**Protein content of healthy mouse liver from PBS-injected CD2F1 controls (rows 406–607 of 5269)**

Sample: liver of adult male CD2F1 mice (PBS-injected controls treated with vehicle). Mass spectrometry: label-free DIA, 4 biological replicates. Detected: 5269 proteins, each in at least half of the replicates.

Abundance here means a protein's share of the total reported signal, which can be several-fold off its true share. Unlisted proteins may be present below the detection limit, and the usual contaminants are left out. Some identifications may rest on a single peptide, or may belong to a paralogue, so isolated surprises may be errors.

Rpl10a (Large ribosomal subunit protein uL1) [P53026]: 0.047%; Mup3 (Major urinary protein 3) [P04939]: 0.047%; Acly (ATP-citrate synthase) [Q91V92]: 0.047%; Dpys (Dihydropyrimidinase) [Q9EQF5]: 0.047%; Rps21 (Small ribosomal subunit protein eS21) [Q9CQR2]: 0.046%; Cyp2c40 (Cytochrome P450 2C40) [P56657]: 0.046%; Nit2 (Omega-amidase NIT2) [Q9JHW2]: 0.046%; Rpl15 (Large ribosomal subunit protein eL15) [Q9CZM2]: 0.046%; Cpt2 (Carnitine O-palmitoyltransferase 2, mitochondrial) [P52825]: 0.046%; Glod4 (Glyoxalase domain-containing protein 4) [Q9CPV4]: 0.046%; Mmut (Methylmalonyl-CoA mutase, mitochondrial) [P16332]: 0.046%; Stt3a (Dolichyl-diphosphooligosaccharide--protein glycosyltransferase subunit STT3A) [P46978]: 0.046%; Emid1 (EMI domain-containing protein 1) [Q91VF5]: 0.046%; Cct8 (T-complex protein 1 subunit theta) [P42932]: 0.046%; Shmt1 (Serine hydroxymethyltransferase, cytosolic) [P50431]: 0.045%; Uba1 (Ubiquitin-like modifier-activating enzyme 1) [Q02053]: 0.045%; Ndufv1 (NADH dehydrogenase [ubiquinone] flavoprotein 1, mitochondrial) [Q91YT0]: 0.045%; Akr1c13 (Aldo-keto reductase family 1 member C13) [Q8VC28]: 0.045%; Sec14l4 (SEC14-like protein 4) [Q8R0F9]: 0.045%; Ctsd (Cathepsin D) [P18242]: 0.045%; Diaph1 (Protein diaphanous homolog 1) [O08808]: 0.044%; Rps12 (Small ribosomal subunit protein eS12) [P63323]: 0.044%; Ywhaz (14-3-3 protein zeta/delta) [P63101]: 0.044%; Shmt2 (Serine hydroxymethyltransferase, mitochondrial) [Q9CZN7]: 0.044%; Gbe1 (1,4-alpha-glucan-branching enzyme) [Q9D6Y9]: 0.044%; Rpl24 (Large ribosomal subunit protein eL24) [Q8BP67]: 0.044%.
Acsf3 (Malonate--CoA ligase ACSF3, mitochondrial) [Q3URE1]: 0.044%; Aldh1b1 (Aldehyde dehydrogenase X, mitochondrial) [Q9CZS1]: 0.044%; Fahd1 (Oxaloacetate tautomerase FAHD1, mitochondrial) [Q8R0F8]: 0.044%; Rpl9 (Large ribosomal subunit protein uL6) [P51410]: 0.044%; Ncl (Nucleolin) [P09405]: 0.044%; Cyp2d11 (Cytochrome P450 2D11) [P24457]: 0.044%; Clpx (ATP-dependent clpX-like chaperone, mitochondrial) [Q9JHS4]: 0.044%; Rack1 (Small ribosomal subunit protein RACK1) [P68040]: 0.043%; Gstm2 (Glutathione S-transferase Mu 2) [P15626]: 0.043%; Cyrib (CYFIP-related Rac1 interactor B) [Q921M7]: 0.043%; Fgg (Fibrinogen gamma chain) [Q8VCM7]: 0.043%; Hagh (Hydroxyacylglutathione hydrolase, mitochondrial) [Q99KB8]: 0.043%; Rpl23a (Large ribosomal subunit protein uL23) [P62751]: 0.043%; Ndufb10 (NADH dehydrogenase [ubiquinone] 1 beta subcomplex subunit 10) [Q9DCS9]: 0.043%; Sec61g (Protein transport protein Sec61 subunit gamma) [P60060]: 0.043%; Rps15a (Small ribosomal subunit protein uS8) [P62245]: 0.043%; Atp1a1 (Sodium/potassium-transporting ATPase subunit alpha-1) [Q8VDN2]: 0.042%; Stra6l (Stimulated by retinoic acid gene 6 protein-like) [Q9DBN1]: 0.042%; Ndufa8 (NADH dehydrogenase [ubiquinone] 1 alpha subcomplex subunit 8) [Q9DCJ5]: 0.042%; Aco1 (Cytoplasmic aconitate hydratase) [P28271]: 0.042%; Pdia4 (Protein disulfide-isomerase A4) [P08003]: 0.042%; Macroh2a1 (Core histone macro-H2A.1) [Q9QZQ8]: 0.042%; Gsta4 (Glutathione S-transferase A4) [P24472]: 0.042%; Cryz (Quinone oxidoreductase) [P47199]: 0.042%; Fdx1 (Adrenodoxin, mitochondrial) [P46656]: 0.042%; Trap1 (Heat shock protein 75 kDa, mitochondrial) [Q9CQN1]: 0.042%.
Rpn2 (Dolichyl-diphosphooligosaccharide--protein glycosyltransferase subunit 2) [Q9DBG6]: 0.042%; Gclc (Glutamate--cysteine ligase catalytic subunit) [P97494]: 0.042%; Sqor (Sulfide:quinone oxidoreductase, mitochondrial) [Q9R112]: 0.042%; Nherf1 (Na(+)/H(+) exchange regulatory cofactor NHE-RF1) [P70441]: 0.042%; Dhrs4 (Dehydrogenase/reductase SDR family member 4) [Q99LB2]: 0.042%; Vdac3 (Non-selective voltage-gated ion channel VDAC3) [Q60931]: 0.042%; Hint2 (Adenosine 5'-monophosphoramidase HINT2) [Q9D0S9]: 0.041%; Mccc2 (Methylcrotonoyl-CoA carboxylase beta chain, mitochondrial) [Q3ULD5]: 0.041%; Spmip8 (Sperm microtubule inner protein 8) [Q6IMH0]: 0.041%; Rpl26 (Large ribosomal subunit protein uL24) [P61255]: 0.041%; Hsd17b13 (17-beta-hydroxysteroid dehydrogenase 13) [Q8VCR2]: 0.041%; Ndufa13 (NADH dehydrogenase [ubiquinone] 1 alpha subcomplex subunit 13) [Q9ERS2]: 0.041%; Ddc (Aromatic-L-amino-acid decarboxylase) [O88533]: 0.041%; Rps16 (Small ribosomal subunit protein uS9) [P14131]: 0.041%; Bhmt2 (S-methylmethionine--homocysteine S-methyltransferase BHMT2) [Q91WS4]: 0.041%; Pnn (Pinin) [O35691]: 0.04%; Rrbp1 (Ribosome-binding protein 1) [Q99PL5]: 0.04%; Dhrs1 (Dehydrogenase/reductase SDR family member 1) [Q99L04]: 0.04%; Pdha1 (Pyruvate dehydrogenase E1 component subunit alpha, somatic form, mitochondrial) [P35486]: 0.04%; Sfxn1 (Sideroflexin-1) [Q99JR1]: 0.04%; Gpd2 (Glycerol-3-phosphate dehydrogenase, mitochondrial) [Q64521]: 0.04%; Alad (Delta-aminolevulinic acid dehydratase) [P10518]: 0.04%; Cct5 (T-complex protein 1 subunit epsilon) [P80316]: 0.039%; Aars1 (Alanine--tRNA ligase, cytoplasmic) [Q8BGQ7]: 0.039%; Idh2 (Isocitrate dehydrogenase [NADP], mitochondrial) [P54071]: 0.039%; Rpl19 (Large ribosomal subunit protein eL19) [P84099]: 0.039%.
Hyou1 (Hypoxia up-regulated protein 1) [Q9JKR6]: 0.039%; Lasp1 (LIM and SH3 domain protein 1) [Q61792]: 0.038%; Ndufs2 (NADH dehydrogenase [ubiquinone] iron-sulfur protein 2, mitochondrial) [Q91WD5]: 0.038%; Ldhd (Probable D-lactate dehydrogenase, mitochondrial) [Q7TNG8]: 0.038%; Heatr5a (HEAT repeat-containing protein 5A) [Q5PRF0]: 0.038%; Gdi2 (Rab GDP dissociation inhibitor beta) [Q61598]: 0.038%; Ech1 (Delta(3,5)-Delta(2,4)-dienoyl-CoA isomerase, mitochondrial) [O35459]: 0.038%; Acsm5 (Acyl-coenzyme A synthetase ACSM5, mitochondrial) [Q8BGA8]: 0.038%; Tpd52 (Tumor protein D52) [Q62393]: 0.037%; Blvrb (Flavin reductase (NADPH)) [Q923D2]: 0.037%; Apoe (Apolipoprotein E) [P08226]: 0.037%; Rpl28 (Large ribosomal subunit protein eL28) [P41105]: 0.037%; Hebp1 (Heme-binding protein 1) [Q9R257]: 0.037%; Gfm1 (Elongation factor G, mitochondrial) [Q8K0D5]: 0.037%; Pabpc1 (Polyadenylate-binding protein 1) [P29341]: 0.037%; Cbr1 (Carbonyl reductase [NADPH] 1) [P48758]: 0.037%; Hnrnpa3 (Heterogeneous nuclear ribonucleoprotein A3) [Q8BG05]: 0.037%; Ganab (Neutral alpha-glucosidase AB) [Q8BHN3]: 0.037%; Hao1 (2-Hydroxyacid oxidase 1) [Q9WU19]: 0.037%; Glrx (Glutaredoxin-1) [Q9QUH0]: 0.037%; Cyp7b1 (Cytochrome P450 7B1) [Q60991]: 0.037%; Fga (Fibrinogen alpha chain) [E9PV24]: 0.036%; Mug1 (Murinoglobulin-1) [P28665]: 0.036%; Psma1 (Proteasome subunit alpha type-1) [Q9R1P4]: 0.036%; Ndufa9 (NADH dehydrogenase [ubiquinone] 1 alpha subcomplex subunit 9, mitochondrial) [Q9DC69]: 0.036%; Tcp1 (T-complex protein 1 subunit alpha) [P11983]: 0.036%.
Nampt (Nicotinamide phosphoribosyltransferase) [Q99KQ4]: 0.036%; Acad8 (Isobutyryl-CoA dehydrogenase, mitochondrial) [Q9D7B6]: 0.036%; Rpl5 (Large ribosomal subunit protein uL18) [P47962]: 0.035%; Cyp2c54 (Cytochrome P450 2C54) [Q6XVG2]: 0.035%; Cpne1 (Copine-1) [Q8C166]: 0.035%; Ftl1 (Ferritin light chain 1) [P29391]: 0.035%; Msra (Mitochondrial peptide methionine sulfoxide reductase) [Q9D6Y7]: 0.035%; Ptges3 (Prostaglandin E synthase 3) [Q9R0Q7]: 0.035%; Ugt1a6 (UDP-glucuronosyltransferase 1A6) [Q64435]: 0.035%; Acaa1b (3-ketoacyl-CoA thiolase B, peroxisomal) [Q8VCH0]: 0.035%; Atp5f1e (ATP synthase F(1) complex subunit epsilon, mitochondrial) [P56382]: 0.035%; Cct2 (T-complex protein 1 subunit beta) [P80314]: 0.034%; Psmb1 (Proteasome subunit beta type-1) [O09061]: 0.034%; Ptms (Parathymosin) [Q9D0J8]: 0.034%; Aldh5a1 (Succinate-semialdehyde dehydrogenase, mitochondrial) [Q8BWF0]: 0.034%; Iqgap2 (Ras GTPase-activating-like protein IQGAP2) [Q3UQ44]: 0.034%; Prkcsh (Glucosidase 2 subunit beta) [O08795]: 0.034%; Ttr (Transthyretin) [P07309]: 0.034%; Nqo2 (Ribosyldihydronicotinamide dehydrogenase [quinone]) [Q9JI75]: 0.034%; Parp14 (Protein mono-ADP-ribosyltransferase PARP14) [Q2EMV9]: 0.034%; Rps11 (Small ribosomal subunit protein uS17) [P62281]: 0.034%; Arhgdia (Rho GDP-dissociation inhibitor 1) [Q99PT1]: 0.034%; Immt (MICOS complex subunit Mic60) [Q8CAQ8]: 0.034%; Hdlbp (Vigilin) [Q8VDJ3]: 0.034%; Qprt (Nicotinate-nucleotide pyrophosphorylase [carboxylating]) [Q91X91]: 0.034%; Dsp (Desmoplakin) [E9Q557]: 0.034%.
Kynu (Kynureninase) [Q9CXF0]: 0.034%; Ndufb7 (NADH dehydrogenase [ubiquinone] 1 beta subcomplex subunit 7) [Q9CR61]: 0.034%; Dhtkd1 (2-oxoadipate dehydrogenase complex component E1) [A2ATU0]: 0.034%; Cct3 (T-complex protein 1 subunit gamma) [P80318]: 0.034%; H1-5 (Histone H1.5) [P43276]: 0.034%; Tubb5 (Tubulin beta-5 chain) [P99024]: 0.033%; Mars1 (Methionine--tRNA ligase, cytoplasmic) [Q68FL6]: 0.033%; Pm20d1 (N-fatty-acyl-amino acid synthase/hydrolase PM20D1) [Q8C165]: 0.033%; Emp3 (Epithelial membrane protein 3) [O35912]: 0.033%; Rpl13a (Large ribosomal subunit protein uL13) [P19253]: 0.033%; Psmc3 (26S proteasome regulatory subunit 6A) [O88685]: 0.033%; Sec16b (Protein transport protein Sec16B) [Q91XT4]: 0.033%; Tpmt (Thiopurine S-methyltransferase) [O55060]: 0.033%; Dstn (Destrin) [Q9R0P5]: 0.033%; Fdxr (NADPH:adrenodoxin oxidoreductase, mitochondrial) [Q61578]: 0.033%; Hsd17b8 ((3R)-3-hydroxyacyl-CoA dehydrogenase) [P50171]: 0.032%; Twf1 (Twinfilin-1) [Q91YR1]: 0.032%; Acss3 (Acyl-CoA synthetase short-chain family member 3, mitochondrial) [Q14DH7]: 0.032%; St13 (Hsc70-interacting protein) [Q99L47]: 0.032%; Tpt1 (Translationally-controlled tumor protein) [P63028]: 0.032%; Gstk1 (Glutathione S-transferase kappa 1) [Q9DCM2]: 0.032%; Sds (L-serine dehydratase/L-threonine deaminase) [Q8VBT2]: 0.032%; Ndufa12 (NADH dehydrogenase [ubiquinone] 1 alpha subcomplex subunit 12) [Q7TMF3]: 0.032%; H1-0 (Histone H1.0) [P10922]: 0.032%; Rps23 (Small ribosomal subunit protein uS12) [P62267]: 0.032%; Rps5 (Small ribosomal subunit protein uS7) [P97461]: 0.031%.
Gatd3 (Glutamine amidotransferase-like class 1 domain-containing protein 3, mitochondrial) [Q9D172]: 0.031%; Kmo (Kynurenine 3-monooxygenase) [Q91WN4]: 0.031%; Rps26 (Small ribosomal subunit protein eS26) [P62855]: 0.031%; Pecr (Peroxisomal trans-2-enoyl-CoA reductase) [Q99MZ7]: 0.031%; Acsl5 (Long-chain-fatty-acid--CoA ligase 5) [Q8JZR0]: 0.031%; Crot (Peroxisomal carnitine O-octanoyltransferase) [Q9DC50]: 0.031%; Srsf1 (Serine/arginine-rich splicing factor 1) [Q6PDM2]: 0.031%; Pdia5 (Protein disulfide-isomerase A5) [Q921X9]: 0.031%; Cyp4a12a (Cytochrome P450 4A12A) [Q91WL5]: 0.031%; Cbs (Cystathionine beta-synthase) [Q91WT9]: 0.031%; Aspdh (Aspartate dehydrogenase domain-containing protein) [Q9DCQ2]: 0.031%; Asph (Aspartyl/asparaginyl beta-hydroxylase) [Q8BSY0]: 0.031%; Mtch2 (Mitochondrial carrier homolog 2) [Q791V5]: 0.031%; Sult1a1 (Sulfotransferase 1A1) [P52840]: 0.031%; Tecr (Very-long-chain enoyl-CoA reductase) [Q9CY27]: 0.031%; Pnp (Purine nucleoside phosphorylase) [P23492]: 0.031%; Mtarc1 (Mitochondrial amidoxime-reducing component 1) [Q9CW42]: 0.031%; Rpl21 (Large ribosomal subunit protein eL21) [O09167]: 0.031%; Slc25a15 (Mitochondrial ornithine transporter 1) [Q9WVD5]: 0.031%; Ces2e (Pyrethroid hydrolase Ces2e) [Q8BK48]: 0.031%; Ppif (Peptidyl-prolyl cis-trans isomerase F, mitochondrial) [Q99KR7]: 0.031%; Stip1 (Stress-induced-phosphoprotein 1) [Q60864]: 0.031%; Taldo1 (Transaldolase) [Q93092]: 0.03%; Dhdh (Trans-1,2-dihydrobenzene-1,2-diol dehydrogenase) [Q9DBB8]: 0.03%; Ndufa2 (NADH dehydrogenase [ubiquinone] 1 alpha subcomplex subunit 2) [Q9CQ75]: 0.03%; Dlat (Dihydrolipoyllysine-residue acetyltransferase component of pyruvate dehydrogenase complex, mitochondrial) [Q8BMF4]: 0.03%.
Chchd3 (MICOS complex subunit Mic19) [Q9CRB9]: 0.03%; Slc25a11 (Mitochondrial 2-oxoglutarate/malate carrier protein) [Q9CR62]: 0.03%; Apoc3 (Apolipoprotein C-III) [P33622]: 0.03%; Naca (Nascent polypeptide-associated complex subunit alpha, muscle-specific form) [P70670]: 0.03%; Hyi (Putative hydroxypyruvate isomerase) [Q8R1F5]: 0.03%; Myl6 (Myosin light polypeptide 6) [Q60605]: 0.03%; Cnpy2 (Protein canopy homolog 2) [Q9QXT0]: 0.03%; Fasn (Fatty acid synthase) [P19096]: 0.03%; Pdhb (Pyruvate dehydrogenase E1 component subunit beta, mitochondrial) [Q9D051]: 0.03%; Arpc4 (Actin-related protein 2/3 complex subunit 4) [P59999]: 0.03%; Rpl38 (Large ribosomal subunit protein eL38) [Q9JJI8]: 0.03%; Agmat (Guanidino acid hydrolase, mitochondrial) [A2AS89]: 0.03%; Pgls (6-phosphogluconolactonase) [Q9CQ60]: 0.029%; Slc25a10 (Mitochondrial dicarboxylate carrier) [Q9QZD8]: 0.029%; Lypla1 (Acyl-protein thioesterase 1) [P97823]: 0.029%; Rab33b (Ras-related protein Rab-33B) [O35963]: 0.029%; Myh9 (Myosin-9) [Q8VDD5]: 0.029%; Actr3 (Actin-related protein 3) [Q99JY9]: 0.029%; Ca2 (Carbonic anhydrase 2) [P00920]: 0.029%; Pon3 (Serum paraoxonase/lactonase 3) [Q62087]: 0.029%.